Title: Rnh1 (Ribonuclease inhibitor), Rattus norvegicus

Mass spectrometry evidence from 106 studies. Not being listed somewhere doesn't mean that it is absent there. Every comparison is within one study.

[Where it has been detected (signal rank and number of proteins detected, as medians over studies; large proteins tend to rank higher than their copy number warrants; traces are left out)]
• NR8383 macrophages [#77 of 1300 (1 study)]
• astrocytes [#110 of 2200 (2 studies, 73 to 140)]
• NR8383 cells [#150 of 3700 (2 studies, 68 to 230)]
• cerebrospinal fluid [#120 of 990 (1 study)]
• C6 cells [#130 of 1100 (2 studies, 91 to 160)]
• cardiac fibroblasts [#210 of 2800 (1 study)]
• PC12 cells [#250 of 3600 (3 studies, 190 to 400)]
• cultured neuronal cells [#340 of 6300 (1 study)]
• cardiomyocytes [#290 of 3500 (4 studies, 230 to 830)]
• trigeminal ganglion [#360 of 4800 (1 study)]
• cerebellar white matter [#370 of 4900 (1 study)]
• lung [#460 of 5100 (3 studies, 440 to 510)]
• ovary [#320 of 2400 (1 study)]
• cerebellum molecular layer [#470 of 5100 (1 study)]
• right atrium [#500 of 5700 (1 study)]
• bone marrow mesenchymal stromal cells [#580 of 7300 (1 study)]
• INS-1E cells [#540 of 6300 (2 studies, 400 to 680)]
• RCS cells [#400 of 3400 (1 study)]
• left atrium [#540 of 5600 (1 study)]
• spleen [#370 of 2600 (1 study)]
• thymus [#470 of 3800 (1 study)]
• colon [#330 of 1800 (1 study)]
• left ventricle [#600 of 5400 (1 study)]
• right ventricle [#470 of 3200 (2 studies, 440 to 500)]
• skeletal muscle [#440 of 2600 (2 studies, 430 to 460)]
• prostate [#560 of 3900 (1 study)]
• nucleus accumbens [#700 of 5900 (2 studies, 600 to 800)]
• cochlea [#410 of 2000 (1 study)]
• testis [#530 of 3000 (4 studies, 460 to 620)]
• muscle [#390 of 1400 (1 study)]
• primitive heart tube [#880 of 7100 (1 study)]
• neurointermediate lobe of pituitary [#900 of 7400 (2 studies, 770 to 1000)]
• kidney [#700 of 4000 (6 studies, 620 to 1100)]
• spinal cord [#840 of 5500 (4 studies, 280 to 1400)]
• heart primordium [#980 of 7200 (1 study)]
• lateral septum [#710 of 3800 (1 study)]
• heart left ventricle [#680 of 3300 (4 studies, 520 to 870)]
• liver [#680 of 3300 (13 studies, middle half 570 to 860)]
• plantaris muscle [#400 of 1100 (1 study)]
• heart [#790 of 4000 (11 studies, middle half 650 to 890)]
• cortical neurons [#910 of 4700 (1 study)]
• heart ventricle [#640 of 2100 (1 study)]
• bronchoalveolar lavage fluid [#300 of 470 (1 study)]
• brain [#830 of 3200 (9 studies, middle half 740 to 980)]
• INS-1 cells [#1000 of 5000 (1 study)]
• atrial cardiomyocytes [#970 of 4400 (1 study)]
• oligodendrocyte precursor cells [#860 of 3400 (1 study)]
• hippocampus [#980 of 4200 (10 studies, middle half 910 to 1100)]
• tibialis anterior muscle [#380 of 640 (1 study)]
• liver microtissues [#460 of 880 (1 study)]
• primary hepatocytes [#740 of 2200 (1 study)]
• medial prefrontal cortex [#1100 of 4500 (1 study)]
• cardiomyocyte-neuron co-culture [#820 of 2500 (1 study)]
• INS-1 832/13 cells [#950 of 3200 (1 study)]
• retina [#440 of 690 (1 study)]
• neocortex [#1000 of 3300 (1 study)]
• glomerulus [#1500 of 6200 (1 study)]
• kidney tubules [#1500 of 5900 (1 study)]
• visual cortex [#880 of 1900 (1 study)]
• frontal cortex [#1600 of 5800 (2 studies, 1100 to 2100)]
• spinal dorsal horn [#870 of 1700 (1 study)]
• urine [#950 of 1900 (1 study)]
• submandibular gland [#1600 of 4700 (1 study)]
• medial amygdala [#1600 of 4500 (1 study)]
• R28 cells [#2100 of 4200 (1 study)]
• cerebral cortex [#2200 of 3900 (1 study)]
• Sertoli cells [#2600 of 4400 (1 study)]

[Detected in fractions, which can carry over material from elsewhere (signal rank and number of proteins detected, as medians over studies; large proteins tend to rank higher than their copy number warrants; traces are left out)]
• C6 cells, culture medium [#110 of 630 (1 study)]
• INS-1E cells, cytoplasm [#380 of 6800 (1 study)]
• NR8383 macrophages, culture medium [#120 of 540 (1 study)]
• NR8383 cells, culture medium [#120 of 450 (1 study)]
• PC12 cells, culture medium [#220 of 1600 (2 studies, 150 to 300)]
• cultured neuronal cells, culture medium [#440 of 2900 (1 study)]
• L6 myoblasts, membranes [#1200 of 6200 (1 study)]
• liver, microsomes [#1300 of 5400 (1 study)]

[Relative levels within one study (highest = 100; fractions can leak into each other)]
• fractions of INS-1E cells: cytoplasm 100, whole 37, membranes 1, nucleus 1

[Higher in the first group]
• 3 days of differentiation vs undifferentiated myoblasts [membrane-enriched fraction of rat L6 myoblast cell line differentiated into myotubes]: 1.7× (n=3)
• 7-day myotubes vs undifferentiated myoblasts [membrane-enriched fraction of rat L6 myoblast cell line differentiated into myotubes]: 1.4× (n=3)

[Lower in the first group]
• pork protein diet vs casein diet [liver of male Sprague-Dawley rats]: 1.8× (n=10)

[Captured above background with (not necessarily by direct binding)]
• AKAP2 immunoprecipitation vs control IgG [anti-AKAP2 immunoprecipitations from primary rat cardiac fibroblasts]: 3.5× (n=3)

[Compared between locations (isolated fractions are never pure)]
• C6 glioma cells vs astrocytes [Rattus norvegicus]: 2.7× lower (n=11)
• cytoplasm vs total lysate [Rattus norvegicus INS-1E cells]: 1.9× higher (n=3)
• membrane fraction vs total lysate [Rattus norvegicus INS-1E cells]: 36× lower (n=3)
• nucleus vs total lysate [Rattus norvegicus INS-1E cells]: 35× lower (n=3)